== Jouberin (AHI1), Homo sapiens ==

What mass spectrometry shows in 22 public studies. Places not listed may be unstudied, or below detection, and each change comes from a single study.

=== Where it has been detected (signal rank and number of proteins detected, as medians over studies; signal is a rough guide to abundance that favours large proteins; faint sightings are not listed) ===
• hCMEC/D3 cells: #1200 of 3200 (1 study)
• pheochromocytoma cells: #2000 of 3600 (1 study)
• D283 Med cells: #5400 of 9600 (1 study)
• mesenchymal stem cells: #4400 of 6300 (1 study)

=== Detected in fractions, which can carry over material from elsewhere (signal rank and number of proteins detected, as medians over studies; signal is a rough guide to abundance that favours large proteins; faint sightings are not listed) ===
• HF-TERT fibroblasts, cell surface (Homo sapiens with human cytomegalovirus): #290 of 1700 (1 study)

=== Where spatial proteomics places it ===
• cytosol, including cytoskeleton: NCI-H322 cells
• nucleus (UniProt gives cytoplasm and cytoskeleton): HEK293 cells

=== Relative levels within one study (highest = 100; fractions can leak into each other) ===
• BT-549 cells 100, LCC2 cells 61, HCC1187 cells 60, HCC1937 cells 59, down to SK-BR-3 cells 47
• BT-549 cells 100, MDA-MB-468 cells 76, HCC1937 cells 64, HCC2157 cells 63, down to SUM185PE cells 54
• MOLT-17 cells 100, MHH-CALL-3 cells 77, COG-LL-402h cells 77, NALM-16 cells 62, down to CCRF-SB cells 16

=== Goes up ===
• immortalized human KM155C25 skeletal muscle satellite cells; differentiation day 1 (24 h) vs proliferating myoblasts (day -1): 1.4× (n=3)
• immortalized human KM155C25 skeletal muscle satellite cells; differentiation day 3 (72 h) vs proliferating myoblasts (day -1): 1.3× (n=3)
• early-stage non-small cell lung cancer tumours; large cell neuroendocrine carcinoma vs adenocarcinoma: 1.4× (n=10)
• human pluripotent stem cells differentiating into cerebral organoids; 4 days vs 0 min of differentiation: 1.4× (n=4)
• human pluripotent stem cells differentiating into cerebral organoids; 8 days vs 0 min of differentiation: 1.4× (n=4)

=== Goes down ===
• human HEK293 wild-type cells; hypoxia (1% O2, 1 week) vs normoxia (21% O2): quantified only in Normoxia (n=3)
• H9 human embryonic stem cells differentiating into induced neurons by NGN2 induction; day 1 vs day 0 of neuronal differentiation: 1.6× (n=2)
• H9 human embryonic stem cells differentiating into induced neurons by NGN2 induction; day 2 vs day 0 of neuronal differentiation: 1.5× (n=2)
• H9 human embryonic stem cells differentiating into induced neurons by NGN2 induction; day 4 vs day 0 of neuronal differentiation: 1.5× (n=2)
• H9 human embryonic stem cells differentiating into induced neurons by NGN2 induction; day 6 vs day 0 of neuronal differentiation: 1.3× (n=2)
• H9 human embryonic stem cells differentiating into induced neurons by NGN2 induction; day 8 vs day 0 of neuronal differentiation: 1.5× (n=2)
• human PaTu-8988T pancreatic cancer cells; 5 uM brequinar (24 h) vs DMSO: 1.4× (n=3)

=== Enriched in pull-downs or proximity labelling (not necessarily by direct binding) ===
• streptavidin pull-downs of biotinylated proteins from human HEK293 DPP9 knockout Flp-In T-REx cells; HA-miniTurboID-DPP9 S730A pull-down vs cells without bait, both with thapsigargin: quantified only in mTB-DPP9 S730A bait (n=2)
• streptavidin pull-downs from human HEK293T (Flp-In T-REx 293) cells with tetracycline-induced expression of the biotin ligase BirA*, grown with biotin; PSMC2-BirA* pull-down vs BirA* alone: 5.5× (n=4)

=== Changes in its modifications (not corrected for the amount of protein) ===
• S1123 phosphorylation (Q8N157): human ML-1 cells; 10% serum (10 min) vs untreated: 190× lower (n=4)
• S1123 phosphorylation (Q8N157): human RPE-1 retinal pigment epithelial cells; kinase-dead DYRK1A(K188R)-SFB vs wild-type DYRK1A-SFB overexpression: 1.3× lower (n=4)
• S1123 phosphorylation (Q8N157): human pluripotent stem cells differentiating into cerebral organoids; 4 days vs 0 min of differentiation: 1.6× higher (n=4)
• S1123 phosphorylation (Q8N157): human pluripotent stem cells differentiating into cerebral organoids; 8 days vs 0 min of differentiation: 1.7× higher (n=4)
• S1127 phosphorylation (Q8N157): human BL-2 Burkitt lymphoma cells; 30 min anti-IgM stimulation vs unstimulated, both with DMSO solvent: 1.7× higher (n=2)
• S1127 phosphorylation (Q8N157): human HEK293 cells; 14H SGK inhibitor vs DMSO, both with IGF1: 1.6× lower (n=3)
• S507 phosphorylation (Q8N157): human MIA PaCa-2 cells; 10% serum (10 min) vs untreated: 1.9× higher (n=4)
• S960 phosphorylation (Q8N157): human BT-474 cells; 10% serum (10 min) vs untreated: 4.4× lower (n=4)